## ARHGAP28 Rho GTPase-activating protein 28 in Homo sapiens

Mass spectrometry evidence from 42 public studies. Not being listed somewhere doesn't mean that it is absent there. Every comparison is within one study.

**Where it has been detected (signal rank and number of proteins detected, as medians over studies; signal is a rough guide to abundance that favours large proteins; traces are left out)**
* MO3.13 cells  rank 740 of 2000 (1 study)
* hESC-derived organoids  rank 1700 of 7200 (1 study)
* cancer cell lines  rank 1800 of 7300 (1 study)
* D283 Med cells  rank 3000 of 9600 (1 study)
* nasal epithelium ALI culture  rank 2100 of 4300 (1 study)
* nasal epithelium ALI culture (Homo sapiens with Severe acute respiratory syndrome coronavirus 2)  rank 2200 of 4300 (1 study)
* lentoid bodies  rank 3200 of 8700 (1 study)
* anterior lens capsule  rank 3100 of 5500 (1 study)
* A2780 cells  rank 3700 of 7300 (3 studies, 2600 to 3700)
* iPSC-derived neurons  rank 3800 of 7500 (2 studies, 2800 to 4700)
* embryoid bodies  rank 3100 of 4700 (1 study)
* iPSC-derived cardiomyocytes  rank 3600 of 6500 (1 study)
* HFFF-TERT fibroblasts (Homo sapiens with Human betaherpesvirus 5)  rank 4300 of 7800 (1 study)
* induced pluripotent stem cells  rank 4500 of 8700 (2 studies, 2900 to 6200)
* Caco-2 cells  rank 4400 of 6800 (3 studies, 1600 to 4900)
* kidney endothelial cells  rank 5000 of 8500 (1 study)
* aortic endothelial cells  rank 5100 of 8600 (1 study)
* HUVEC  rank 5200 of 8900 (2 studies, 4000 to 6500)
* lung endothelial cells  rank 5100 of 8500 (1 study)
* Caco-2 cells (Homo sapiens with Severe acute respiratory syndrome coronavirus 2)  rank 4900 of 7400 (1 study)
* iPSC-derived dopaminergic neurons  rank 5500 of 8800 (1 study)
* iPSC-derived retinal pigment epithelium  rank 5100 of 7600 (1 study)
* PC-3 cells  rank 6300 of 9000 (1 study)
* MDA-MB-468 cells  rank 7400 of 11000 (1 study)

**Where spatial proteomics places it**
* nucleus  U2OS cells

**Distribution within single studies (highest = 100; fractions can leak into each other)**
* BT-20 cells 100, HCC1143 cells 50, HCC38 cells 41, HCC1419 cells 32, down to MCF7 cells 21

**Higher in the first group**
* migrasomes purified from human 786-O renal carcinoma cells | ITM2B knockdown vs control | 1.5× (n=3)
* cultured human cells (FamC set) | Torin plus ATR inhibitor vs Torin alone | 1.9× (n=4)
* embryoid bodies differentiated from human HS980 embryonic stem cells vs human HS980 embryonic stem cells | embryoid body differentiation vs undifferentiated stem cells | 2.4× (n=3)
* H9 human embryonic stem cells differentiating into induced neurons by NGN2 induction | day 1 vs day 0 of neuronal differentiation | 1.6× (n=2)
* H9 human embryonic stem cells differentiating into induced neurons by NGN2 induction | day 2 vs day 0 of neuronal differentiation | 3.1× (n=2)
* H9 human embryonic stem cells differentiating into induced neurons by NGN2 induction | day 4 vs day 0 of neuronal differentiation | 4.6× (n=2)
* H9 human embryonic stem cells differentiating into induced neurons by NGN2 induction | day 6 vs day 0 of neuronal differentiation | 4.3× (n=2); this study has 3 more such comparisons
* human KOLF2.1J iPSCs differentiated into neurons in culture | day 3 of neuronal differentiation vs undifferentiated iPSCs | 4.1× (n=5)
* human KOLF2.1J iPSCs differentiated into neurons in culture | day 7 of neuronal differentiation vs undifferentiated iPSCs | 1.9× (n=5)
* human KOLF2.1J iPSCs differentiated into neurons in culture | day 10 of neuronal differentiation vs undifferentiated iPSCs | 1.9× (n=5)
* human Ff-I01 iPSCs differentiated into hepatocyte-like cells in 2D culture | day 4 of differentiation vs day 0 iPSCs | 6.2× (n=2)
* human Ff-I01 iPSCs differentiated into hepatocyte-like cells in 2D culture | day 7 of differentiation vs day 0 iPSCs | 2.6× (n=3)
* human Ff-I01 iPSCs differentiated into hepatocyte-like cells in 2D culture | day 9 of differentiation vs day 0 iPSCs | 2.7× (n=3)
* human PC3 prostate cancer cells vs human RWPE-1 benign prostate epithelial cells | PC3 prostate cancer cells vs benign RWPE-1 cells, both in MEM | quantified only in PC3 (n=3)

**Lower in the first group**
* cultured human cells (FamB set) | Torin plus CK2 inhibitor vs Torin alone | 1.7× (n=4)
* cultured human cells (FamB set) | Torin plus ATR inhibitor vs Torin alone | 1.9× (n=4)
* human HEK293 wild-type cells | hypoxia (1% O2, 1 week) vs normoxia (21% O2) | quantified only in Normoxia (n=3)
* human iPSC-derived cells carrying doxycycline-inducible NGN2, cultured feeder-free | day 7 of neuronal induction vs undifferentiated iPSCs | 1.5× (n=3)
* human induced pluripotent stem cells differentiated into keratinocytes in culture | passage 0 vs day 17 of differentiation | 3.4× (n=5)
* human NGN3-inducible iPSC-derived neurons (NGN3m line) differentiated in culture | day 5 vs day 3 of doxycycline-induced NGN3 differentiation | quantified only in Day 3 (n=3)
* iPSC-derived kidney organoids at day 20 of differentiation | hypoxia (1% O2, 48 h) vs normoxia at day 20 | 1.7× (n=4)
* human MDA-MB-231 breast cancer cells | palbociclib (7 days) vs DMSO, serum-free medium for the last 24 h | 1.5× (n=3)
* pancreatic cells differentiated in vitro from human embryonic stem cell line HUES8 | day 59 duct-like organoids vs day 13 pancreatic progenitors | 3.8× (n=3)
* human PC3 cells | compound T (48 h) vs DMSO | 1.6× (n=3)
* human U-2 OS osteosarcoma cells | CPSF6 knockdown vs non-silencing control, both at 37 °C | quantified only in control 37 °C (n=4)
* human U-2 OS osteosarcoma cells | 32 °C vs 37 °C in non-silencing control cells | quantified only in control 37 °C (n=4)

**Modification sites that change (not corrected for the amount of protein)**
* S58 phosphorylation (Q9P2N2): human cardiac myocytes (HCM) in culture | 10% serum (10 min) vs untreated | 1.9× higher (n=4)
* S636 phosphorylation (Q9P2N2): human DLD-1 cells | 10% serum (10 min) vs untreated | 3.9× higher (n=4)
* S636 phosphorylation (Q9P2N2): human pluripotent stem cells differentiating into cerebral organoids | 4 days vs 0 min of differentiation | 2.1× higher (n=4)
* S636 phosphorylation (Q9P2N2): human pluripotent stem cells differentiating into cerebral organoids | 8 days vs 0 min of differentiation | 2.1× higher (n=4)
* S654 phosphorylation (Q9P2N2): human cardiac myocytes (HCM) in culture | 10% serum (10 min) vs untreated | 26× higher (n=4)
* T140 phosphorylation (Q9P2N2): human D425 medulloblastoma cells | Prostetin (250 nM, 1 h) vs DMSO, both stimulated with bFGF | 1.4× higher (n=3)
* T247 phosphorylation (Q9P2N2): human DLD-1 cells | 10% serum (10 min) vs untreated | 9.5× higher (n=4)